== Human cytomegalovirus UL123, Immediate early protein IE1 ==

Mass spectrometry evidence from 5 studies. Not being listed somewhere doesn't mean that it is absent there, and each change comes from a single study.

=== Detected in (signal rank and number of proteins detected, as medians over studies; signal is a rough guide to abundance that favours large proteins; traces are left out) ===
* fibroblasts (Homo sapiens with Human betaherpesvirus 5)	no. 68 of 6900 (1 study)
* HFFF2 cells (Homo sapiens with Human betaherpesvirus 5)	no. 250 of 6800 (1 study)
* HFFF-TERT fibroblasts (Homo sapiens with human cytomegalovirus)	no. 260 of 5800 (1 study)
* fibroblasts (Homo sapiens with human cytomegalovirus)	no. 430 of 6600 (1 study)
* HFFF-TERT fibroblasts (Homo sapiens with Human betaherpesvirus 5)	no. 630 of 7000 (2 studies, 220 to 1000)